**Ufl1 E3 UFM1-protein ligase 1 homolog in Drosophila melanogaster**

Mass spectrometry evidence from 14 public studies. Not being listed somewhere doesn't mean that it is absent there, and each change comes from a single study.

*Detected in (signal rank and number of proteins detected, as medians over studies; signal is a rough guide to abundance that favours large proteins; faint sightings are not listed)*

* flight muscle	#740 of 2200 (1 study)
* prepupa	#1400 of 6900 (1 study)
* S2R+ cells	#1200 of 4200 (1 study)
* midgut	#1000 of 2400 (1 study)
* testis	#1900 of 5700 (1 study)
* larva	#1800 of 5100 (2 studies, 1500 to 2100)
* head	#2200 of 5800 (2 studies, 1300 to 3200)
* whole body	#2100 of 4900 (2 studies, 1500 to 2600)

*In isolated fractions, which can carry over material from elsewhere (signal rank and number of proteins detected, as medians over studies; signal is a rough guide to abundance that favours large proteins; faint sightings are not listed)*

* Kc167 cells, nucleus	#390 of 3600 (1 study)
* S2 cells, lipid droplets	#620 of 4100 (1 study)
* L2-4 cells, final pellet	#880 of 3300 (1 study)
* L2-4 cells, membranes	#1100 of 3900 (1 study)

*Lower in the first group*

* fat body of third instar Drosophila melanogaster larvae | POLγ exonuclease-deficient mtDNA mutator vs tamas wild-type control | 1.8x (n=4)

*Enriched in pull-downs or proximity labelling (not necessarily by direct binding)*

* NeutrAvidin pull-downs of biotinylated proteins from fat body of non-ablated Drosophila melanogaster larvae, sampled at the 0 h time point | cytosolic V5-TurboID vs lacZ without TurboID | 9.6x (n=3)
* streptavidin pull-downs of biotinylated proteins from Drosophila S2 cells | dSTING-MiniTurbo pull-down vs EGFP control | 3.4x (n=6)